5576366 – Dipeptidyl peptidase 3, Aedes aegypti

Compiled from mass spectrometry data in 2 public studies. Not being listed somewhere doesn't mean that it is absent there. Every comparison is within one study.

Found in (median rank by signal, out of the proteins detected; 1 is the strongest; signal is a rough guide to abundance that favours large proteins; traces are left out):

• embryo (Aedes aegypti with Wolbachia pipientis) [rank 180 of 1000 (1 study)]
• testis (Aedes aegypti with Wolbachia pipientis) [rank 320 of 2400 (1 study)]
• Aag-2 cells [rank 880 of 1400 (1 study)]